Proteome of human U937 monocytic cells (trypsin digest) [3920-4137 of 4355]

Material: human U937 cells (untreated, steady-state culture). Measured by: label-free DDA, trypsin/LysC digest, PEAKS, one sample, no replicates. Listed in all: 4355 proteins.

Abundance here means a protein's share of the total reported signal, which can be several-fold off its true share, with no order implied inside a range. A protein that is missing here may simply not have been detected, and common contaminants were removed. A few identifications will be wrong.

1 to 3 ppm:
ACYP2; ADAM15; AK3; AMER1; AMPD3; ANAPC4; ANKLE2; ANO6; ATF2.
ATP5F1E; ATRN; BARD1; BCL2L1; BCR; BMP2K; BRD7; BUD23; C18orf21.
CCDC51; CD69; CDAN1; CDIPT; CDYL2; CEBPB; CEBPG; CEP41; CEP57.
CHMP7; CHTF18; CNNM2; CNNM4; COG6; COQ3; COQ5; COQ6; COX11.
CREG1; CRYZ; CWF19L2; CYP20A1; CYRIA; DAPK3; DIAPH3; DMXL1; DNAJC21.
DNMBP; DPM3; EHMT2; ELK1; EMSY; ENDOD1; ERGIC3; ERMP1; ESCO2.
EXOC2; FBXL19; FBXO22; FDX2; FLAD1; FOXJ2; GALNT1; GAS7; GATAD1.
GATC; GIMAP5; GOLGA6L4; GOSR2; HDHD2; HOOK2; HTT; INO80C; INTS9.
IRAK1; IRF5; ISCU; ITGA3; ITGAX; JUND; KANSL3; KATNB1; KDM2B.
KHNYN; KMT2E; KTI12; LAPTM5; LETMD1; LILRB2; LIN9; LPCAT4; MAN2B2.
MAP2K5; MED13; MED16; MED17; MED24; MED28; METTL13; MID1IP1; MIDEAS.
MIF4GD; MINK1; MLKL; MMAA; MNAT1; MRPL35; MRPS11; MRPS30; MVB12B.
MYL6B; NDUFA7; NEK4; NEPRO; NFIC; NMRAL1; NOP16; NR2C2; NSL1.
NUBP2; OMA1; ORC1; OSBPL11; PALD1; PALS2; PARP16; PATL1; PDP1.
PEX3; PHIP; PIEZO1; PIGU; PISD; PKLR; PPCDC; PSMG2; PTBP3.
PTCD2; PYGO2; QSER1; RABGEF1; RABGGTB; RAD54L; RAI1; RBL1; RERE.
RETSAT; RFTN1; RFX7; RGS12; RNF31; RO60; RPUSD2; RPUSD4; RTN1.
RTN4RL2; RUNX3; SAMD4B; SAP30; SCYL2; SDE2; SEC24A; SELENOI; SEMA4B.
SF1; SHCBP1; SHPK; SKA2; SLC25A36; SLC35A4; SMG9; SMIM12; SP4.
SPICE1; SPNS1; SREBF2; SS18L1; STAT5A; SUV39H1; TARS3; TBP; TCF20.
TEFM; THUMPD2; TIAL1; TIMM10B; TJP2; TMC6; TMEM106B; TMEM167A; TMF1.
TNFRSF1A; TOE1; TPP1; TRIM26; TRIM32; TRIP4; TSC22D2; TSFM; TSSC4.
TTC13; TTF1; UBE2J1; UBE2Q1; UBL7; UGGT2; UPRT; VAMP2; VPS25.
VRK3; WAC; WDSUB1; WRNIP1; ZBTB14; ZBTB24; ZBTB7A; ZDHHC20; ZFYVE1.
ZNF106; ZNF668.